Protein composition of human blood plasma (1 to 247 of 494)

Plasma is the fluid fraction of blood collected with an anticoagulant, so clotting factors such as fibrinogen remain in solution. It was analysed undepleted by an automated shotgun proteomics workflow designed for high-throughput clinical plasma studies.

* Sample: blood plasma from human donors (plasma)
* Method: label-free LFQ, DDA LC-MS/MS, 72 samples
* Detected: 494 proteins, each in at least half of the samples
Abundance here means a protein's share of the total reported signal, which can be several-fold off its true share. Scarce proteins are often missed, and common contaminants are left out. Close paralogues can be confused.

gene name,accession,amount (%)
ALB,P02768,25
APOA1,P02647,6.4
C3,P01024,5.6
A2M,P01023,5
SERPINA1,P01009,4.6
TF,P02787,4.6
APOB,P04114,4.4
FGA,P02671,4.1
FGG,P02679,3
IGHG1,P01857,2.8
FGB,P02675,2.6
IGHA1,P01876,2.3
HP,P00738,2.3
C4A,P0C0L4,1.5
IGKC,A0A087WYL9,1.5
CP,P00450,1.4
HPX,P02790,0.96
ITIH4,B7ZKJ8,0.77
FN1,P02751,0.71
GC,P02774,0.71
TTR,P02766,0.7
HBB,P68871,0.68
IGHM,A0A087X2C0,0.67
APOA4,P06727,0.64
ORM1,P02763,0.62
AHSG,P02765,0.6
IGLL5,B9A064,0.57
IGLC2,P0DOY2,0.56
ITIH2,P19823,0.55
APOA2,P02652,0.52
IGHG2,P01859,0.52
HBA1,P69905,0.5
SERPINA3,P01011,0.5
SERPINC1,P01008,0.48
ITIH1,P19827,0.46
SERPING1,P05155,0.4
CFB,P00751,0.39
A1BG,P04217,0.38
IGKV3-20,P01619,0.37
APOC1,P02654,0.36
KNG1,P01042,0.36
APOC3,P02656,0.35
CFH,P08603,0.33
IGHG3,A0A087WXL8,0.32
GSN,P06396,0.28
VTN,P04004,0.27
PZP,P20742,0.27
PLG,P00747,0.27
APOE,P02649,0.26
CLU,P10909,0.26
AGT,P01019,0.26
SERPIND1,P05546,0.24
IGHG4,P01861,0.24
ORM2,P19652,0.22
APOC2,P02655,0.2
C5,P01031,0.19
IGHV3-72,A0A0B4J1Y9,0.19
F2,P00734,0.16
APOH,P02749,0.15
IGLV3-21,P80748,0.15
IGKV4-1,P06312,0.15
APCS,P02743,0.14
SERPINF2,P08697,0.14
HRG,P04196,0.14
SERPINA6,P08185,0.13
AZGP1,P25311,0.13
C4BPA,P04003,0.13
PON1,P27169,0.12
IGKV2D-28/IGKV2-28,P01615,0.11
APOL1,O14791,0.11
APOD,P05090,0.1
AFM,P43652,0.1
IGKV3-11,A0A087WZW8,0.095
C9,P02748,0.089
SAA4,P35542,0.086
C1QC,P02747,0.068
SERPINF1,P36955,0.067
AMBP,P02760,0.063
LRG1,P02750,0.062
IGHG1,A0A087WYC5,0.057
C6,P13671,0.055
C1S,A0A087X232,0.053
C4B,P0C0L5,0.051
CFI,P05156,0.05
C1R,P00736,0.05
RBP4,P02753,0.049
IGHV3-74,A0A0B4J1X5,0.048
APOM,O95445,0.047
SERPINA4,P29622,0.047
KLKB1,P03952,0.046
IGHM,P01871,0.046
IGLV1-47/IGLV1-44,P01700,0.039
PROS1,P07225,0.038
IGHV4-59,P01825,0.037
JCHAIN,P01591,0.036
IGKV1-5,P01602,0.035
C8B,P07358,0.035
ITIH3,Q06033,0.035
F12,P00748,0.034
C1QB,P02746,0.031
HPR,P00739,0.03
C7,P10643,0.03
IGHV5-51,A0A0C4DH38,0.029
SERPINA7,P05543,0.029
C8A,P07357,0.027
SHBG,P04278,0.027
PGLYRP2,Q96PD5,0.027
IGFALS,P35858,0.027
LUM,P51884,0.027
IGKV1D-33,P01593,0.027
IGLV3-25/IGLV3-27,P01717,0.026
CPN2,P22792,0.024
IGKC,P01834,0.023
ATRN,O75882,0.023
IGKV2D-29,A0A075B6S2,0.022
IGKV2-24/IGKV2D-24,A0A0C4DH68,0.022
IGKV1D-12,P01611,0.022
IGLV7-46,A0A075B6I9,0.021
C8G,P07360,0.02
FCN3,O75636,0.018
IGHD,P01880,0.016
LAMB1,P07942,0.016
HABP2,Q14520,0.016
LGALS3BP,Q08380,0.014
GPLD1,P80108,0.013
HSPA8,P11142,0.013
C1QA,P02745,0.013
SAA1,P0DJI8,0.013
PPBP,P02775,0.012
CPN1,P15169,0.011
CD5L,O43866,0.011
CLEC3B,P05452,0.011
ALCAM,Q13740,0.011
CNDP1,Q96KN2,0.01
TENM4,Q6N022,0.01
MGA,Q8IWI9,0.01
IGHV3-15,A0A0B4J1V0,0.0099
IGHV1-2,P23083,0.0098
IGLV8-61,A0A075B6I0,0.0097
F13A1,P00488,0.0094
C2,P06681,0.0093
TALDO1,P37837,0.0093
IGLV3-9,A0A075B6K5,0.0092
CFHR1,Q03591,0.0092
CA1,P00915,0.0092
CPB2,Q96IY4,0.0091
CD84,Q9UIB8,0.0091
ECM1,Q16610,0.009
FBLN1,P23142,0.0088
HSP90B1,P14625,0.0086
SELENOP,P49908,0.0085
IGHV2-70D/IGHV2-70,A0A0C4DH43,0.0085
F5,P12259,0.0083
IGLV2-11,P01706,0.0081
IGKV3-15,P01624,0.008
F10,P00742,0.0079
IGHV3-33,P01772,0.0075
IGLV6-57,P01721,0.0072
NID1,P14543,0.0071
HBD,P02042,0.0071
IL6ST,P40189,0.0071
IGLL5,A0A087WYR4,0.007
VCAM1,P19320,0.007
IGLV1-51,P01701,0.0068
F13B,P05160,0.0068
SERPINA5,P05154,0.0067
APOC4,P55056,0.0066
TGFBI,Q15582,0.006
A0A0G2JRQ6,A0A0G2JRQ6,0.006
LBP,P18428,0.0059
ACTB/ACTG1,P60709,0.0057
VCL,P18206,0.0057
ADIPOQ,Q15848,0.0056
RAD23B,P54727,0.0056
THBS1,P07996,0.0054
IGHV4-39,P01824,0.0053
SPARCL1,Q14515,0.0053
ACTN1,P12814,0.0051
F9,P00740,0.005
IGHV3-48,P01763,0.0048
FETUB,Q9UGM5,0.0048
IGHV1-69,P01742,0.0047
TNXB,P22105,0.0047
GPX3,P22352,0.0046
VWF,P04275,0.0046
LTBP1,Q14766,0.0045
PON3,Q15166,0.0045
IGHV3-49,A0A0A0MS15,0.0044
PRG4,Q92954,0.0044
IGLV3-19,P01714,0.0041
MET,P08581,0.0041
SERPINA10,Q9UK55,0.004
C4BPB,P20851,0.0039
GHR,P10912,0.0039
ST3GAL6,Q9Y274,0.0039
TIE1,P35590,0.0038
BCHE,P06276,0.0038
APOF,Q13790,0.0038
HYDIN,Q4G0P3,0.0038
IGLV5-39/IGLV5-45,A0A0G2JS06,0.0037
CALR,P27797,0.0037
BTD,P43251,0.0037
SPINT1,O43278,0.0036
LRP1,Q07954,0.0036
H6PD,O95479,0.0035
B2M,P61769,0.0035
ICAM2,P13598,0.0035
CTSD,P07339,0.0033
PSME2,Q9UL46,0.0032
ADA2,Q9NZK5,0.0032
CRP,P02741,0.0031
DSP,P15924,0.0031
PLTP,P55058,0.0031
LPA,P08519,0.0031
C1RL,Q9NZP8,0.003
ANPEP,P15144,0.003
SH3BGRL3,Q9H299,0.0029
PRDX2,P32119,0.0027
IGLV2-18,A0A075B6J9,0.0026
MASP1,P48740,0.0026
IGLC7,A0M8Q6,0.0026
S100A9,P06702,0.0026
CD248,Q9HCU0,0.0026
HGFAC,D6RAR4,0.0025
PROC,P04070,0.0025
TREH,O43280,0.0025
CDH5,P33151,0.0025
IGFBP3,P17936,0.0024
LCP1,P13796,0.0024
F11,P03951,0.0024
PLXND1,Q9Y4D7,0.0023
ALAD,P13716,0.0023
LCAT,P04180,0.0023
ANGPTL3,Q9Y5C1,0.0022
NEO1,Q92859,0.0022
IGDCC4,Q8TDY8,0.0021
CFD,P00746,0.002
MAN1A1,P33908,0.002
QSOX1,O00391,0.0019
PI16,Q6UXB8,0.0019
BLMH,Q13867,0.0018
CRTAC1,Q9NQ79,0.0018
CNTN3,Q9P232,0.0017
IGKV6-21,A0A0C4DH24,0.0017
HSPG2,P98160,0.0017
SEMA7A,O75326,0.0016
DBH,P09172,0.0016

Albumin dominates, followed by the other classical high-abundance plasma proteins: apolipoproteins A-I and B-100, complement C3, alpha-2-macroglobulin, alpha-1-antitrypsin, transferrin and immunoglobulins. The three fibrinogen chains rank high, as expected for anticoagulated blood, and traces of haemoglobin come from red cells.